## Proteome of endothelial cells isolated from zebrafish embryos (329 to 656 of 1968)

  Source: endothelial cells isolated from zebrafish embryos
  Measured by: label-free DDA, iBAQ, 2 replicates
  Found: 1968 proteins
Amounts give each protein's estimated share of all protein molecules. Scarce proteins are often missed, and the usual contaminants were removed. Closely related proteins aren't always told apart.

rank	gene	protein name	share (%)
329	F1QEB3		0.034
330	anp32b	Acidic leucine-rich nuclear phosphoprotein 32 family member	0.033
331	timm8b	Mitochondrial import inner membrane translocase subunit	0.033
332	sh3bgrl3	SH3 domain-binding glutamic acid-rich-like protein 3	0.033
333	rhoac/rhoaa/rhoad	Rho-related GTP-binding protein RhoA-C	0.033
334	fabp7a	Brain-type fatty acid-binding protein	0.033
335	cdc42l	Cell division control protein 42 homolog	0.033
336	srsf7a	Serine and arginine rich splicing factor 7a isoform X2	0.033
337	uqcrh	Cytochrome b-c1 complex subunit 6	0.033
338	uqcrc1		0.032
339	arpc5a	Actin-related protein 2/3 complex subunit 5	0.032
340	cltca	Clathrin heavy chain	0.032
341	cct3	T-complex protein 1 subunit gamma	0.032
342	pvalb8	Parvalbumin	0.032
343	polr2h	DNA-directed RNA polymerases I, II, and III subunit RPABC3	0.032
344	got2b	Aspartate aminotransferase	0.032
345	psma6a	Proteasome subunit alpha type	0.032
346	cct6a	Chaperonin-containing TCP1, subunit 6A (zeta 1)	0.032
347	psmc2	26S proteasome regulatory subunit 7	0.031
348	atp5if1a	ATPase inhibitor A, mitochondrial	0.031
349	rab7		0.031
350	ssb	Lupus La protein	0.031
351	eef1db	Elongation factor-1, delta, b	0.031
352	sec61b	Protein transport protein Sec61 subunit beta	0.031
353	tubb1	Tubulin beta chain	0.031
354	cs	Citrate synthase, mitochondrial	0.031
355	hbae3	Hbae3 protein	0.03
356	atp1b1a		0.03
357	ube2na	Ube2n protein	0.03
358	psmc3	26S proteasome regulatory subunit 6A isoform X1	0.03
359	vtg5		0.03
360	tardbpa	TAR DNA-binding protein 43	0.03
361	mapre1b	Microtubule-associated protein RP/EB family member 1	0.03
362	A0A0R4IUV0		0.03
363	uqcrfs1	Cytochrome b-c1 complex subunit Rieske, mitochondrial	0.03
364	ywhaqa	Tyrosine 3-monooxygenase/tryptophan 5-monooxygenase activation protein, theta polypeptide a	0.03
365	pdia4	Protein disulfide-isomerase A4	0.03
366	khsrp		0.029
367	nono	Non-POU domain-containing octamer-binding protein	0.029
368	rpl5b	Large ribosomal subunit protein uL18	0.029
369	khdrbs1b	KH domain-containing, RNA-binding, signal transduction-associated protein 1	0.029
370	atp5f1		0.029
371	psmb2	Proteasome subunit beta type	0.029
372	pfdn6	Prefoldin subunit 6	0.028
373	hnrnph1l	Heterogeneous nuclear ribonucleoprotein H1,-like	0.028
374	aldh9a1a	4-trimethylaminobutyraldehyde dehydrogenase A	0.028
375	pdap1a	Pdgfa-associated protein 1a	0.028
376	calua	Calumenin-A	0.028
377	ube2v2	Ubiquitin-conjugating enzyme E2 variant 2	0.028
378	A0A0R4IHJ1		0.027
379	igf2bp3	Insulin-like growth factor 2 mRNA-binding protein 3	0.027
380	psmb1	Proteasome subunit beta type-1	0.027
381	setb		0.027
382	prdx3		0.027
383	A0A0R4IHU9		0.026
384	rbm4.2	RNA-binding motif protein 4.2	0.026
385	ube2l3b	E2 ubiquitin-conjugating enzyme	0.026
386	polr2d		0.026
387	ndrg1a	N-myc downstream regulated gene 1 protein, ndrg1	0.026
388	anxa4	Annexin	0.025
389	txndc5	Thioredoxin domain-containing protein 5	0.025
390	ptgr1		0.025
391	u2af2a	Splicing factor U2AF subunit	0.025
392	arhgdia		0.025
393	nsfl1c		0.025
394	eif5a	Eukaryotic translation initiation factor 5A-1	0.025
395	atp5mf	ATP synthase membrane subunit f	0.025
396	rps17	Small ribosomal subunit protein eS17	0.025
397	hp1bp3		0.025
398	mt-co2	Cytochrome c oxidase subunit 2	0.025
399	tia1l	Cytotoxic granule-associated RNA-binding protein 1,-like	0.025
400	hnrnpm	Heterogeneous nuclear ribonucleoprotein M	0.025
401	rtn3	Reticulon	0.024
402	metap1	Methionine aminopeptidase 1	0.024
403	rpl10	Large ribosomal subunit protein uL16	0.024
404	idh3a	Isocitrate dehydrogenase	0.024
405	nansa		0.024
406	clta	Clathrin light chain	0.024
407	rab5aa	small monomeric GTPase	0.024
408	ewsr1a	EWS RNA-binding protein 1a	0.024
409	A0A0R4II13		0.024
410	ddost	Dolichyl-diphosphooligosaccharide--protein glycosyltransferase 48 kDa subunit	0.024
411	A0A0R4IUB5		0.024
412	arpc3	Actin-related protein 2/3 complex subunit 3	0.024
413	tpd52l2b	Tpd52 like 2b isoform 2	0.024
414	uchl3	Ubiquitin carboxyl-terminal hydrolase	0.024
415	glo1	Lactoylglutathione lyase	0.024
416	crema	cAMP-responsive element modulator a	0.024
417	fbl	rRNA 2'-O-methyltransferase fibrillarin	0.024
418	cct5	T-complex protein 1 subunit epsilon	0.024
419	elob	Elongin-B	0.024
420	acaa2		0.023
421	septin2	Septin	0.023
422	srsf5a	Serine/arginine-rich splicing factor 5	0.023
423	eef1da	Eukaryotic Translation Elongation factor 1 delta A (guanine nucleotide exchange protein)	0.023
424	vtg6		0.023
425	psma3	Proteasome subunit alpha type	0.023
426	fkbp2	Peptidyl-prolyl cis-trans isomerase	0.022
427	ndufs3		0.022
428	zgc:114188	Small ribosomal subunit protein eS17	0.022
429	eif6	Eukaryotic translation initiation factor 6	0.022
430	ddx5	RNA helicase	0.022
431	ppp2cb	Serine/threonine-protein phosphatase	0.022
432	pdlim1		0.022
433	dab2	DAB adaptor protein 2	0.022
434	ptges3b		0.022
435	uqcrc2b	Cytochrome b-c1 complex subunit 2, mitochondrial	0.022
436	ssuh2	Protein SSUH2 homolog	0.022
437	alyref		0.022
438	atp2a1	Calcium-transporting ATPase	0.022
439	tmpob		0.022
440	pcbd1	Pterin-4-alpha-carbinolamine dehydratase	0.022
441	cyc	Cytochrome c	0.022
442	sub1b	Activated RNA polymerase II transcriptional coactivator p15	0.022
443	gstm		0.022
444	ssbp1	Single-stranded DNA-binding protein, mitochondrial	0.022
445	ndufs8a	NADH dehydrogenase [ubiquinone] iron-sulfur protein 8, mitochondrial	0.022
446	nme3	Nucleoside diphosphate kinase 3	0.022
447	gpx4b	Glutathione peroxidase	0.022
448	phb2a	Prohibitin	0.022
449	nnt	NAD(P) transhydrogenase, mitochondrial	0.022
450	lgals3l	Galectin	0.022
451	cct7		0.021
452	snrpa1	Small nuclear ribonucleoprotein polypeptide A'	0.021
453	ap2s1	AP complex subunit sigma	0.021
454	psmc5	26S proteasome regulatory subunit 8	0.021
455	srsf5b	Serine/arginine-rich splicing factor 5	0.021
456	gapdh-2	Glyceraldehyde-3-phosphate dehydrogenase 2	0.021
457	cope		0.021
458	hadh	Hydroxyacyl-coenzyme A dehydrogenase, mitochondrial	0.021
459	ppp2r1ba	Protein phosphatase 2, regulatory subunit A, beta a	0.021
460	si:dkey-26g8.5	MGC174857 protein	0.021
461	cct4	T-complex protein 1 subunit delta	0.021
462	lsm3	U6 snRNA-associated Sm-like protein LSm3	0.021
463	psmd11a	26S proteasome non-ATPase regulatory subunit 11A	0.021
464	A0A2R8QQI1		0.02
465	tnni2a.4	Fast muscle troponin I	0.02
466	cnp		0.02
467	ppp1cab	Serine/threonine-protein phosphatase	0.02
468	hdac6	Protein deacetylase HDAC6	0.02
469	gstr	Glutathione S-transferase rho	0.02
470	rab1ba	ZRAB1B, member RAS oncogene family a	0.02
471	tuba8l3	Tubulin alpha chain	0.02
472	eif3k	Eukaryotic translation initiation factor 3 subunit K	0.02
473	hypk	Huntingtin-interacting protein K	0.02
474	fam136a	Protein FAM136A	0.02
475	arpc2	Arp2/3 complex 34 kDa subunit	0.02
476	eif4h	Eukaryotic translation initiation factor 4H	0.02
477	sarnp		0.02
478	timm13	Mitochondrial import inner membrane translocase subunit Tim13	0.02
479	tmed2	Transmembrane emp24 domain trafficking protein 2	0.02
480	lcp1	Plastin-2	0.02
481	zgc:77086	Protein disulfide-isomerase	0.019
482	pls3	Plastin-3	0.019
483	pdcd5	Programmed cell death protein 5	0.019
484	flna		0.019
485	tuba4l	Tubulin alpha chain	0.019
486	uba1		0.019
487	rad23b	UV excision repair protein RAD23	0.019
488	cox17	Cytochrome c oxidase copper chaperone	0.019
489	srsf2a	Serine/arginine-rich splicing factor 2	0.019
490	si:dkey-56m19.5	Si:dkey-56m19.5	0.019
491	pfdn1	Prefoldin subunit 1	0.019
492	etfb		0.019
493	hnrnpk	Heterogeneous nuclear ribonucleoprotein K	0.019
494	acy3.2	N-acyl-aromatic-L-amino acid amidohydrolase (carboxylate-forming) B	0.019
495	zgc:110339		0.019
496	he1.2	Hatching enzyme 1.2	0.019
497	anxa11a	Annexin	0.019
498	marcksl1a	MARCKS-related protein 1-A	0.019
499	apoc1	Apolipoprotein C-I	0.019
500	cbr1l		0.019
501	ndufv2	NADH dehydrogenase [ubiquinone] flavoprotein 2, mitochondrial	0.019
502	anxa13	Annexin	0.019
503	atic		0.018
504	prp19		0.018
505	A0A0R4IVF6		0.018
506	st13	Hsc70-interacting protein	0.018
507	hbbe3	Hemoglobin beta embryonic-3	0.018
508	cstf2	Cleavage stimulation factor subunit 2 isoform X1	0.018
509	esd	S-formylglutathione hydrolase	0.018
510	idh1	Isocitrate dehydrogenase	0.018
511	nop10	H/ACA ribonucleoprotein complex subunit 3	0.018
512	hadhab		0.018
513	zgc:86599		0.018
514	cox6c	Cytochrome c oxidase subunit 6C	0.018
515	psmd8	26S proteasome non-ATPase regulatory subunit 8	0.018
516	csnk2a1	non-specific serine/threonine protein kinase	0.018
517	F8W2N0		0.018
518	anxa2a	Annexin	0.018
519	eif2s1b	Eukaryotic translation initiation factor 2 subunit 1	0.017
520	krt94		0.017
521	serpinh1a	Serpin H1	0.017
522	zgc:112271	Uncharacterized protein LOC553698	0.017
523	psmd12	26S proteasome non-ATPase regulatory subunit 12	0.017
524	uchl5	Ubiquitin carboxyl-terminal hydrolase	0.017
525	vat1	Synaptic vesicle membrane protein VAT-1 homolog	0.017
526	vamp3	Vesicle-associated membrane protein 3	0.017
527	ndufa8	NADH dehydrogenase [ubiquinone] 1 alpha subcomplex subunit 8	0.017
528	ndufa10		0.017
529	pgam1b	Phosphoglycerate mutase	0.017
530	pa2g4b	Proliferation-associated 2G4, b	0.017
531	atox1	Copper transport protein ATOX1	0.017
532	A0A0G2L1F5		0.017
533	akap12b	A kinase (PRKA) anchor protein 12b	0.017
534	stip1	Stress-induced-phosphoprotein 1	0.017
535	tmem258	Dolichyl-diphosphooligosaccharide--protein glycosyltransferase subunit TMEM258	0.017
536	rpe	Ribulose-phosphate 3-epimerase	0.017
537	A0A0R4IFL5		0.016
538	hint1	Histidine triad nucleotide-binding protein 1	0.016
539	rab10	small monomeric GTPase	0.016
540	snd1	Staphylococcal nuclease domain-containing protein 1	0.016
541	cdc42	Cell division control protein 42 homolog	0.016
542	psmb4	Proteasome subunit beta type	0.016
543	hnrnpl	Heterogeneous nuclear ribonucleoprotein L	0.016
544	copz1		0.016
545	A0A286YA64		0.016
546	snrpb	Small nuclear ribonucleoprotein-associated protein	0.016
547	cst14a.2	Cystatin-B	0.016
548	psmc4	26S proteasome regulatory subunit 6B	0.016
549	psmc1a		0.016
550	ilf2	Interleukin enhancer-binding factor 2 homolog	0.016
551	calr	Calreticulin	0.016
552	timm8a	Mitochondrial import inner membrane translocase subunit Tim8 A	0.016
553	mcm2	DNA replication licensing factor MCM2	0.016
554	hsbp1b	Heat shock factor-binding protein 1	0.016
555	rpa3		0.016
556	stom	Erythrocyte band 7 integral membrane protein isoform 1	0.016
557	sec61al1/sec61al2	Protein transport protein Sec61 subunit alpha-like 1	0.016
558	pfdn2	Prefoldin subunit 2	0.016
559	tpi1a	Triosephosphate isomerase A	0.016
560	cnn3a	Calponin	0.015
561	kpnb1	Importin subunit beta-1	0.015
562	ctbp1		0.015
563	fkbp9		0.015
564	tomm22	Mitochondrial import receptor subunit TOM22 homolog	0.015
565	eif1axb	Eukaryotic translation initiation factor 4C	0.015
566	ruvbl2	RuvB-like 2	0.015
567	si:ch211-243g18.2	Si:ch211-243g18.2	0.015
568	cpsf6	Cleavage and polyadenylation specificity factor subunit 6	0.015
569	ddx39aa	RNA helicase	0.015
570	ak2	Adenylate kinase 2, mitochondrial	0.015
571	pdhb	Pyruvate dehydrogenase E1 component subunit beta	0.015
572	nit2	Omega-amidase NIT2	0.015
573	glrx		0.015
574	rps15	40S ribosomal protein S15	0.015
575	ckma	creatine kinase	0.015
576	psmb7	Proteasome subunit beta type	0.015
577	mpdu1b	Mannose-P-dolichol utilization defect 1 protein homolog	0.015
578	hnrnpub	Heterogeneous nuclear ribonucleoprotein U	0.015
579	psmd3	26S proteasome non-ATPase regulatory subunit 3	0.015
580	ola1	Obg-like ATPase 1	0.015
581	uqcrc2a	Ubiquinol-cytochrome c reductase core protein 2a	0.015
582	eif3ha	Eukaryotic translation initiation factor 3 subunit H-A	0.015
583	cox6a1	Cytochrome c oxidase subunit 6A, mitochondrial	0.014
584	reep5	Receptor expression-enhancing protein 5	0.014
585	eif4a3	Eukaryotic initiation factor 4A-III	0.014
586	psmd6		0.014
587	rad23ab		0.014
588	pon3.2	Paraoxonase	0.014
589	ndufa7	NADH dehydrogenase [ubiquinone] 1 alpha subcomplex subunit 7	0.014
590	eif2s3	Eukaryotic translation initiation factor 2 subunit 3	0.014
591	pgrmc1	Membrane-associated progesterone receptor component 1	0.014
592	jpt2	Jupiter microtubule associated homolog 2	0.014
593	rpl36a	Large ribosomal subunit protein eL42	0.014
594	crip1	Cysteine-rich protein 1	0.014
595	A0A0G2KH95		0.014
596	etf1b	Eukaryotic peptide chain release factor subunit 1	0.014
597	eif3ba	Eukaryotic translation initiation factor 3 subunit B	0.014
598	sumo1	Small ubiquitin-related modifier 1	0.014
599	btf3	Transcription factor BTF3	0.014
600	pdia6		0.014
601	pl10		0.014
602	hspb1	Heat shock protein beta-1	0.014
603	lypla2	palmitoyl-protein hydrolase	0.014
604	ywhae2	14-3-3 protein epsilon	0.014
605	cldni	Claudin	0.014
606	dldh	Dihydrolipoyl dehydrogenase	0.014
607	cki		0.014
608	gpia	Glucose-6-phosphate isomerase	0.014
609	eif3l	Eukaryotic translation initiation factor 3 subunit L	0.014
610	aldh18a1	Delta-1-pyrroline-5-carboxylate synthase	0.014
611	tbca	Tubulin-specific chaperone A	0.013
612	ndufs1		0.013
613	suclg1		0.013
614	gstt1b		0.013
615	g3bp1		0.013
616	smx5	U6 snRNA-associated Sm-like protein LSm2	0.013
617	ppid	Peptidyl-prolyl cis-trans isomerase D	0.013
618	A0A0R4IQ83		0.013
619	rtn4a	Reticulon	0.013
620	ndufab1a	Acyl carrier protein	0.013
621	psmd13	26S proteasome non-ATPase regulatory subunit 13	0.013
622	ctsz		0.013
623	si:dkey-238c7.16	Novel protein	0.013
624	si:rp71-45k5.4	Proteasome subunit alpha type	0.013
625	ppm1g	Protein phosphatase 1G	0.013
626	zgc:92066	Ferritin	0.013
627	ipo7	Importin-7	0.013
628	ndufb5	NADH dehydrogenase [ubiquinone] 1 beta subcomplex subunit 5, mitochondrial	0.013
629	si:ch211-191j22.3		0.013
630	txndc12	Thioredoxin domain-containing protein 12	0.013
631	pak2a	Non-specific serine/threonine protein kinase	0.013
632	ubl5	Ubiquitin-like protein 5	0.013
633	psmc6	26S proteasome regulatory subunit 10B	0.013
634	fth1a	Ferritin	0.013
635	mtap	S-methyl-5'-thioadenosine phosphorylase	0.013
636	tufm	Elongation factor Tu	0.012
637	ndufa4a	Cytochrome c oxidase subunit NDUFA4	0.012
638	prdx6	Peroxiredoxin-6	0.012
639	nap1l4a	Nucleosome assembly protein 1-like 4a	0.012
640	mcm5	DNA helicase	0.012
641	ndufb9	NADH dehydrogenase [ubiquinone] 1 beta subcomplex subunit 9	0.012
642	npm2b	Nucleoplasmin	0.012
643	crk	Adapter molecule crk	0.012
644	cisd1	CDGSH iron sulfur domain 1	0.012
645	acp1	Low molecular weight phosphotyrosine protein phosphatase	0.012
646	ppp3r1b	Calcineurin subunit B type 1b	0.012
647	dap		0.012
648	psmd7	26S proteasome non-ATPase regulatory subunit 7	0.012
649	sec11a	Signal peptidase complex catalytic subunit SEC11	0.012
650	fkbp4	peptidylprolyl isomerase	0.012
651	chd4a	Chromodomain-helicase-DNA-binding protein 4a	0.012
652	dynlt3	Dynein light chain Tctex-type 1	0.012
653	snx1a	Sorting nexin-1	0.012
654	sept8a	Septin-8-A	0.012
655	actr2a/actr2b	Actin-related protein 2-A	0.012
656	clpp	ATP-dependent Clp protease proteolytic subunit	0.012